IPMS1 – 2-isopropylmalate synthase 1, chloroplastic, Arabidopsis thaliana

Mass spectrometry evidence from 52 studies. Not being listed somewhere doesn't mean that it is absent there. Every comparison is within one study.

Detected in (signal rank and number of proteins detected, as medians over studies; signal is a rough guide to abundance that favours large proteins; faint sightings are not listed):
  leaf epidermis (Arabidopsis thaliana with Fusarium graminearum); rank 600 of 3600 (1 study)
  cultured cells; rank 710 of 3500 (3 studies, 600 to 840)
  seed; rank 820 of 4400 (2 studies, 580 to 1100)
  leaf epidermis; rank 780 of 3700 (1 study)
  seedling; rank 910 of 3800 (17 studies, middle half 580 to 1500)
  whole plant; rank 1000 of 4600 (4 studies, 550 to 2600)
  rosette; rank 840 of 3100 (4 studies, 470 to 990)
  shoot; rank 1400 of 4400 (5 studies, 600 to 4100)
  seedling (Arabidopsis thaliana with Actinacidiphila cocklensis); rank 1000 of 2400 (1 study)
  embryo; rank 980 of 1900 (1 study)
  leaf; rank 1300 of 2800 (7 studies, 840 to 1900)
  seedling (Arabidopsis thaliana with Actinacidiphila bryophytorum); rank 1200 of 2400 (1 study)
  cell suspension culture; rank 1900 of 4800 (1 study)
  root; rank 2400 of 6600 (5 studies, 430 to 4500)
  mature pollen; rank 2200 of 3700 (1 study)

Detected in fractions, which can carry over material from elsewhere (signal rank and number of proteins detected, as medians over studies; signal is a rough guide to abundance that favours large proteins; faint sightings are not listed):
  leaf, chloroplasts; rank 350 of 1400 (1 study)
  cotyledon, soluble fraction; rank 410 of 1800 (1 study)
  seed, polysomes; rank 950 of 5300 (1 study)
  seed, monosomes; rank 1800 of 6300 (1 study)

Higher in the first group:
  proUBQ10::sfGFP-MfnG (OMY-producing) vs wild type — roots of 14-day-old Arabidopsis thaliana seedlings grown on MS Gelzan plates — 1.7× (n=3)
  clpc1 mutant vs wild type — seedlings of Arabidopsis thaliana Col-0 — 2.8× (n=3)
  gun1-101 clpc1 double mutant (20 days) vs wild type (11 days) — seedlings of Arabidopsis thaliana Col-0 — 2.3× (n=3)
  24 h white light vs 0 h (etiolated) — whole seedlings of Arabidopsis thaliana Col-0 grown 3 days in the dark — 1.7× (n=3)
  48 h white light vs 0 h (etiolated) — whole seedlings of Arabidopsis thaliana Col-0 grown 3 days in the dark — 2.4× (n=3)
  72 h white light vs 0 h (etiolated) — whole seedlings of Arabidopsis thaliana Col-0 grown 3 days in the dark — 2.3× (n=3)
  96 h white light vs 0 h (etiolated) — whole seedlings of Arabidopsis thaliana Col-0 grown 3 days in the dark — 2.6× (n=3)
  proUBQ10::sfGFP-MfnG (OMY-producing) vs wild type — shoots of 14-day-old Arabidopsis thaliana seedlings grown on MS Gelzan plates — 1.5× (n=3)

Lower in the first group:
  iron deficiency vs control — rosette leaves of hydroponically grown Arabidopsis thaliana Col-0 plants — 1.6× (n=4)
  simultaneous copper and iron deficiency vs control — rosette leaves of hydroponically grown Arabidopsis thaliana Col-0 plants — 1.8× (n=4)
  pNHP2 line vs wild type — leaves of 28-day-old Arabidopsis thaliana plants — 1.5× (n=3)
  Cvi-0 vs Col-0, imbibed seeds, monosomal fraction — seeds of Arabidopsis thaliana accession Cvi-0 vs seeds of Arabidopsis thaliana accession Col-0 — 1.8× (n=3)
  carbon starvation vs control with carbon, in atg5 knockout — Arabidopsis thaliana plants — 2.5× (n=4)
  nitrogen starvation vs control with nitrogen, in atg5 knockout — Arabidopsis thaliana plants — 2.2× (n=4)
  carbon starvation vs control with carbon, in atg7 knockout — Arabidopsis thaliana plants — 2.3× (n=4)
  nitrogen starvation vs control with nitrogen, in atg7 knockout — Arabidopsis thaliana plants — 2.4× (n=4); this study has 2 more such comparisons

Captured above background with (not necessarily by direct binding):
  GAPCP1-GFP pull-down vs GFP alone — anti-GFP pull-downs of granule-enriched lysate from Arabidopsis thaliana seedlings grown in liquid culture at room temperature — quantified only in GAPCP1-GFP (n=4)
  Turbo-FMT pull-down vs Turbo-YFP pull-down — streptavidin pull-downs of biotinylated proteins from Arabidopsis thaliana seedlings — quantified only in Turbo-FMT (n=3)